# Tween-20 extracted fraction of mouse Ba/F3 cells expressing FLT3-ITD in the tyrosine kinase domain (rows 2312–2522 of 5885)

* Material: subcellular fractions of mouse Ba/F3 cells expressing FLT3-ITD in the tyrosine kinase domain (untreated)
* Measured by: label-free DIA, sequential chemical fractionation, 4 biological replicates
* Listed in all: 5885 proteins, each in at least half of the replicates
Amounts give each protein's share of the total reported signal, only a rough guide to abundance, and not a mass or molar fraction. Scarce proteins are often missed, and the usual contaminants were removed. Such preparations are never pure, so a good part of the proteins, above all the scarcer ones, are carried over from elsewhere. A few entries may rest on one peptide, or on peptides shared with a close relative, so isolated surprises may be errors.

Symbol,Name,Abundance (ppm),Found in,Annotated in
Rprd1a,Regulation of nuclear pre-mRNA domain-containing protein 1A,31,4/4,nucleus
Hdac6,Protein deacetylase HDAC6,31,4/4,cytoplasm and cytoskeleton
Ppp6c,Serine/threonine-protein phosphatase 6 catalytic subunit,31,4/4,mitochondrion and cytoplasm
Mcrs1,Microspherule protein 1,31,3/4,nucleus and nucleolus
Ubl3,Ubiquitin-like protein 3,31,4/4,cell membrane
Pola1,DNA polymerase alpha catalytic subunit,31,4/4,nucleus and cytoplasm
Chst12,Carbohydrate sulfotransferase 12,31,4/4,Golgi
Notch2,Neurogenic locus notch homolog protein 2,31,4/4,cell membrane and nucleus
Tmem14c,Transmembrane protein 14C,31,3/4,mitochondrion
Ythdc1,YTH domain-containing protein 1,31,3/4,nucleus
Pola2,DNA polymerase alpha subunit B,31,4/4,nucleus
4931406C07Rik,,31,4/4,
Nrf1,Nuclear respiratory factor 1,31,4/4,nucleus
Ash2l,Set1/Ash2 histone methyltransferase complex subunit ASH2,31,4/4,nucleus
Znf385a,Zinc finger protein 385A,31,2/4,cytoplasm and nucleus
Cdk2,Cyclin-dependent kinase 2,31,4/4,cytoplasm and cytoskeleton
Ap3b1,AP-3 complex subunit beta-1,31,4/4,cytoplasmic vesicle and clathrin-coated vesicle membrane
Snapc4,snRNA-activating protein complex subunit 4,31,3/4,nucleus
Tbcd,Tubulin-specific chaperone D,31,4/4,cell junction and tight junction
Zpr1,Zinc finger protein ZPR1,31,4/4,nucleus and cytoplasm
Btk,Tyrosine-protein kinase BTK,31,4/4,cytoplasm and cell membrane
Smarca5,SWI/SNF-related matrix-associated actin-dependent regulator of chromatin subfamily A member 5,31,4/4,nucleus and chromosome
Abhd14b,Putative protein-lysine deacylase ABHD14B,31,4/4,cytoplasm and nucleus
Steap3,Metalloreductase STEAP3,31,3/4,endosome membrane
Ptgr2,Prostaglandin reductase 2,31,4/4,cytoplasm
Rpa2,Replication protein A 32 kDa subunit,31,4/4,nucleus and pml body
Psmb9,,31,4/4,
Thoc3,THO complex subunit 3,31,4/4,nucleus
Ddhd2,Triacylglycerol hydrolase DDHD2,31,4/4,cytoplasm and cytosol
Scaf11,,31,3/4,
Kdelc2,,31,4/4,
Lsm12,Protein LSM12,31,4/4,cytoplasm
Ptrh2,"Peptidyl-tRNA hydrolase 2, mitochondrial",31,4/4,mitochondrion
Kdm3b,Lysine-specific demethylase 3B,30,4/4,nucleus
H2afx,,30,3/4,
Snap47,Synaptosomal-associated protein 47,30,4/4,endomembrane system and cytoplasm
Smarce1,SWI/SNF-related matrix-associated actin-dependent regulator of chromatin subfamily E member 1,30,4/4,nucleus
Il1rap,Interleukin-1 receptor accessory protein,30,4/4,cell membrane and secreted
Ttc13,,30,4/4,
Ttn,Titin,30,4/4,cytoplasm and nucleus
Cpne1,Copine-1,30,4/4,nucleus and cytoplasm
Col4a3bp,,30,4/4,
Ppp2r1b,Serine/threonine-protein phosphatase 2A 65 kDa regulatory subunit A beta isoform,30,4/4,
Ptcd3,Small ribosomal subunit protein mS39,30,3/4,mitochondrion
Golga7,Golgin subfamily A member 7,30,4/4,Golgi
Tspan14,Tetraspanin-14,30,4/4,cell membrane
Rdh13,Retinol dehydrogenase 13,30,3/4,mitochondrion
Acap1,"Arf-GAP with coiled-coil, ANK repeat and PH domain-containing protein 1",30,4/4,recycling endosome membrane
Fech,"Ferrochelatase, mitochondrial",30,3/4,mitochondrion
Atp23,Mitochondrial inner membrane protease ATP23 homolog,30,4/4,
Spi1,Transcription factor PU.1,30,3/4,nucleus
Rab24,Ras-related protein Rab-24,30,4/4,cytoplasm and cytosol
Brox,BRO1 domain-containing protein BROX,30,4/4,nucleus
Nudt3,Diphosphoinositol polyphosphate phosphohydrolase 1,30,4/4,cytoplasm and nucleus
Itgb4,Integrin beta-4,30,4/4,cell membrane and cell junction
Cltb,Clathrin light chain B,30,4/4,cytoplasmic vesicle membrane and membrane
Srp19,Signal recognition particle 19 kDa protein,30,4/4,cytoplasm and nucleus
Pacs1,Phosphofurin acidic cluster sorting protein 1,30,4/4,Golgi
Tox4,TOX high mobility group box family member 4,30,4/4,nucleus and chromosome
Smarcc1,SWI/SNF complex subunit SMARCC1,30,4/4,nucleus and cytoplasm
Fars2,"Phenylalanine--tRNA ligase, mitochondrial",30,3/4,mitochondrion
Nt5c2,Cytosolic purine 5'-nucleotidase,30,4/4,cytoplasm and cytosol
Ncapg,,30,4/4,
Stam2,Signal transducing adapter molecule 2,30,4/4,cytoplasm and early endosome membrane
Rnaseh2b,Ribonuclease H2 subunit B,30,4/4,nucleus
Eif2a,Eukaryotic translation initiation factor 2A,30,4/4,
Lypla2,Acyl-protein thioesterase 2,30,4/4,cytoplasm
Golga5,Golgin subfamily A member 5,30,4/4,Golgi
Nme4,"Nucleoside diphosphate kinase, mitochondrial",30,4/4,mitochondrion
Fdps,Farnesyl pyrophosphate synthase,30,4/4,cytoplasm
Paf1,RNA polymerase II-associated factor 1 homolog,30,4/4,nucleus
Trim33,E3 ubiquitin-protein ligase TRIM33,30,4/4,nucleus
Uba3,NEDD8-activating enzyme E1 catalytic subunit,30,3/4,
Ndufa5,NADH dehydrogenase [ubiquinone] 1 alpha subcomplex subunit 5,30,3/4,mitochondrion
Impdh1,Inosine-5'-monophosphate dehydrogenase 1,30,4/4,cytoplasm and nucleus
Sypl1,Synaptophysin-like protein 1,30,4/4,cytoplasmic vesicle membrane and melanosome
Olfm4,Olfactomedin-4,30,3/4,secreted and extracellular space
Wdfy1,WD repeat and FYVE domain-containing protein 1,30,4/4,early endosome
Ifi35,Interferon-induced 35 kDa protein homolog,30,3/4,cytoplasm and nucleus
Itch,E3 ubiquitin-protein ligase Itchy,30,4/4,cell membrane and cytoplasm
Derl1,Derlin-1,30,3/4,endoplasmic reticulum
Pdcd4,Programmed cell death protein 4,30,4/4,nucleus and cytoplasm
Commd9,COMM domain-containing protein 9,29,4/4,nucleus and cytoplasmic vesicle
Polr2g,DNA-directed RNA polymerase II subunit RPB7,29,4/4,nucleus
Ranbp3,Ran-binding protein 3,29,4/4,cytoplasm and nucleus
Sod1,Superoxide dismutase [Cu-Zn],29,4/4,cytoplasm and nucleus
Ppp4c,Serine/threonine-protein phosphatase 4 catalytic subunit,29,4/4,cytoplasm and nucleus
Ppig,Peptidyl-prolyl cis-trans isomerase G,29,3/4,nucleus
Mrpl45,Large ribosomal subunit protein mL45,29,3/4,mitochondrion
Pin4,Peptidyl-prolyl cis-trans isomerase NIMA-interacting 4,29,4/4,nucleus and nucleolus
Prpf4b,,29,4/4,
Mrpl40,Large ribosomal subunit protein mL40,29,3/4,mitochondrion
Skap2,Src kinase-associated phosphoprotein 2,29,4/4,cytoplasm
Gabpa,GA-binding protein alpha chain,29,4/4,nucleus
Cdipt,CDP-diacylglycerol--inositol 3-phosphatidyltransferase,29,3/4,endoplasmic reticulum and cell membrane
Coq3,"Ubiquinone biosynthesis O-methyltransferase, mitochondrial",29,3/4,mitochondrion
Arsa,Arylsulfatase A,29,4/4,endoplasmic reticulum and lysosome
Gdpd1,Lysophospholipase D GDPD1,29,3/4,cytoplasm and membrane
Itpa,Inosine triphosphate pyrophosphatase,29,4/4,cytoplasm
Ik,Protein Red,29,4/4,nucleus and nucleoplasm
Iars,,29,4/4,
Osbpl9,Oxysterol-binding protein-related protein 9,29,4/4,late endosome membrane and Golgi
Psmg3,Proteasome assembly chaperone 3,29,4/4,
Cers2,Ceramide synthase 2,29,4/4,endoplasmic reticulum
Eif1ax,"Eukaryotic translation initiation factor 1A, X-chromosomal",29,4/4,cytoplasm
Rbm15,RNA-binding protein 15,29,3/4,nucleus and nucleoplasm
Rab37,Ras-related protein Rab-37,29,4/4,cytoplasmic vesicle and cell projection
Vps4b,Vacuolar protein sorting-associated protein 4B,29,4/4,late endosome membrane
Dnah7b,,29,2/4,
Vps35l,VPS35 endosomal protein-sorting factor-like,29,4/4,membrane and endosome
Yipf5,Protein YIPF5,29,3/4,Golgi and cytoplasmic vesicle
Nit1,Deaminated glutathione amidase,29,4/4,mitochondrion and cytoplasm
Scyl2,SCY1-like protein 2,29,4/4,cytoplasmic vesicle and clathrin-coated vesicle
Hdhd2,Haloacid dehalogenase-like hydrolase domain-containing protein 2,29,4/4,
Gtf2f1,General transcription factor IIF subunit 1,29,4/4,nucleus
Spag7,Sperm-associated antigen 7,29,4/4,nucleus
Gtpbp4,GTP-binding protein 4,29,4/4,nucleus and nucleolus
Ndufaf1,"Complex I intermediate-associated protein 30, mitochondrial",29,3/4,mitochondrion
Commd10,COMM domain-containing protein 10,29,4/4,cytoplasm and nucleus
B4galt5,"Beta-1,4-galactosyltransferase 5",29,3/4,Golgi
Ergic1,Endoplasmic reticulum-Golgi intermediate compartment protein 1,29,4/4,endoplasmic reticulum and Golgi
Zmpste24,CAAX prenyl protease 1 homolog,29,3/4,endoplasmic reticulum and nucleus
Arrb1,Beta-arrestin-1,29,4/4,cytoplasm and nucleus
Ciapin1,Anamorsin,29,4/4,cytoplasm and nucleus
Adgre1,Adhesion G protein-coupled receptor E1,29,4/4,cell membrane
Lrrc47,Leucine-rich repeat-containing protein 47,29,4/4,
Thumpd1,THUMP domain-containing protein 1,29,4/4,
Csnk2a2,Casein kinase II subunit alpha',29,4/4,nucleus and cytoplasm
Cyp4f16,,29,4/4,
Sntb2,Beta-2-syntrophin,28,4/4,membrane and cytoplasmic vesicle
Pdcl,Phosducin-like protein,28,4/4,cell projection and cilium
Hirip3,HIRA-interacting protein 3,28,4/4,nucleus
Commd7,COMM domain-containing protein 7,28,4/4,cytoplasmic vesicle
B4galt1,"Beta-1,4-galactosyltransferase 1",28,4/4,Golgi and cell membrane
Nup58,Nucleoporin p58/p45,28,4/4,nucleus and nuclear pore complex
Mrps5,Small ribosomal subunit protein uS5m,28,4/4,mitochondrion
Ttk,Dual specificity protein kinase TTK,28,4/4,
Rock2,Rho-associated protein kinase 2,28,4/4,cytoplasm and cell membrane
Stim1,Stromal interaction molecule 1,28,4/4,cell membrane and endoplasmic reticulum
Ccdc25,Coiled-coil domain-containing protein 25,28,4/4,cell membrane and endomembrane system
Flot1,Flotillin-1,28,4/4,cell membrane and endosome
Lmbrd1,Lysosomal cobalamin transport escort protein LMBD1,28,3/4,endoplasmic reticulum and lysosome
Ppp1cb,Serine/threonine-protein phosphatase PP1-beta catalytic subunit,28,4/4,cytoplasm and nucleus
Brd4,Bromodomain-containing protein 4,28,3/4,nucleus and chromosome
Wdr12,Ribosome biogenesis protein WDR12,28,4/4,nucleus and nucleolus
Idh1,Isocitrate dehydrogenase [NADP] cytoplasmic,28,4/4,cytoplasm and cytosol
Lbr,Delta(14)-sterol reductase LBR,28,3/4,nucleus and cytoplasm
Adi1,Acireductone dioxygenase,28,4/4,cytoplasm and nucleus
Tbcb,Tubulin-folding cofactor B,28,4/4,cytoplasm and cytoskeleton
Ccdc50,Coiled-coil domain-containing protein 50,28,4/4,cytoplasm
Dnajc1,DnaJ homolog subfamily C member 1,28,4/4,endoplasmic reticulum and nucleus
Ube2j2,Ubiquitin-conjugating enzyme E2 J2,28,4/4,endoplasmic reticulum
Polr2a,DNA-directed RNA polymerase II subunit RPB1,28,4/4,nucleus and cytoplasm
Smap2,Stromal membrane-associated protein 2,28,4/4,cytoplasm
Ctps1,CTP synthase 1,28,4/4,cytoplasm and cytosol
Lrp12,Low-density lipoprotein receptor-related protein 12,28,4/4,membrane and coated pit
Ring1,E3 ubiquitin-protein ligase RING1,28,4/4,nucleus
Orc4,Origin recognition complex subunit 4,28,4/4,nucleus
Hsdl1,Inactive hydroxysteroid dehydrogenase-like protein 1,28,4/4,mitochondrion
Gabarapl2,Gamma-aminobutyric acid receptor-associated protein-like 2,28,4/4,cytoplasmic vesicle and autophagosome
Iba57,"Iron-sulfur cluster assembly factor IBA57, mitochondrial",28,3/4,mitochondrion
Ldlr,Low-density lipoprotein receptor,28,4/4,cell membrane and membrane
Gltp,Glycolipid transfer protein,28,4/4,cytoplasm
Tom1,Target of Myb1 membrane trafficking protein,28,4/4,cytoplasm and endosome membrane
Pdlim7,PDZ and LIM domain protein 7,28,4/4,cytoplasm and cytoskeleton
Aak1,AP2-associated protein kinase 1,28,4/4,cell membrane and membrane
Ipo4,Importin-4,28,4/4,cytoplasm and nucleus
Pole3,DNA polymerase epsilon subunit 3,28,4/4,nucleus
Pigk,GPI-anchor transamidase,28,3/4,endoplasmic reticulum
Rbm26,RNA-binding protein 26,28,4/4,
Sec11a,Signal peptidase complex catalytic subunit SEC11A,28,4/4,endoplasmic reticulum
Coq8a,"Atypical kinase COQ8A, mitochondrial",28,3/4,mitochondrion
Gbe1,"1,4-alpha-glucan-branching enzyme",28,4/4,
Tsen34,tRNA-splicing endonuclease subunit Sen34,28,4/4,nucleus and nucleolus
Man2a2,Alpha-mannosidase 2x,28,4/4,Golgi
Myl12a,,28,4/4,
Exosc8,Exosome complex component RRP43,28,4/4,cytoplasm and nucleus
Ppp2r5e,Serine/threonine-protein phosphatase 2A 56 kDa regulatory subunit epsilon isoform,28,4/4,cytoplasm
Rnf220,E3 ubiquitin-protein ligase Rnf220,28,4/4,cytoplasm and nucleus
Tfam,"Transcription factor A, mitochondrial",28,4/4,mitochondrion and nucleus
Eps15,Epidermal growth factor receptor substrate 15,28,4/4,cytoplasm and cell membrane
Rbbp5,Retinoblastoma-binding protein 5,28,4/4,nucleus
Ugp2,UTP--glucose-1-phosphate uridylyltransferase,28,4/4,cytoplasm
Gipc1,PDZ domain-containing protein GIPC1,28,4/4,cytoplasm and membrane
Wwp2,NEDD4-like E3 ubiquitin-protein ligase WWP2,28,4/4,nucleus
Mrpl18,Large ribosomal subunit protein uL18m,28,3/4,mitochondrion
Rab3gap1,Rab3 GTPase-activating protein catalytic subunit,27,4/4,cytoplasm and endoplasmic reticulum
Mapk14,Mitogen-activated protein kinase 14,27,4/4,cytoplasm and nucleus
Slc44a2,Choline transporter-like protein 2,27,4/4,cell membrane and mitochondrion
Thoc6,THO complex subunit 6 homolog,27,3/4,nucleus
Ndufb11,"NADH dehydrogenase [ubiquinone] 1 beta subcomplex subunit 11, mitochondrial",27,3/4,mitochondrion
Kti12,Protein KTI12 homolog,27,4/4,
Sep-08,,27,4/4,
Mak16,Protein MAK16 homolog,27,3/4,nucleus and nucleolus
Rpl37,Large ribosomal subunit protein eL37,27,4/4,cytoplasm
Lama5,Laminin subunit alpha-5,27,4/4,secreted and extracellular space
Ccdc93,Coiled-coil domain-containing protein 93,27,4/4,early endosome
Sipa1,Signal-induced proliferation-associated protein 1,27,4/4,nucleus and cytoplasm
Mrps18b,Small ribosomal subunit protein mS40,27,4/4,mitochondrion
Ndufaf5,"Arginine-hydroxylase NDUFAF5, mitochondrial",27,3/4,mitochondrion
Hbs1l,HBS1-like protein,27,3/4,cytoplasm
Sbno1,Protein strawberry notch homolog 1,27,4/4,nucleus
Mgat2,"Alpha-1,6-mannosyl-glycoprotein 2-beta-N-acetylglucosaminyltransferase",27,3/4,Golgi
Dctn3,Dynactin subunit 3,27,4/4,cytoplasm and cytoskeleton
Nfkb1,Nuclear factor NF-kappa-B p105 subunit,27,3/4,cytoplasm and nucleus
Nhlrc2,NHL repeat-containing protein 2,27,4/4,cytoplasm and cytosol
Noct,Nocturnin,27,4/4,cytoplasm and nucleus
Ada,Adenosine deaminase,27,4/4,cell membrane and cell junction
Bpnt1,"3'(2'),5'-bisphosphate nucleotidase 1",27,4/4,
Mars2,"Methionine--tRNA ligase, mitochondrial",27,4/4,mitochondrion
Gsta4,Glutathione S-transferase A4,27,3/4,cytoplasm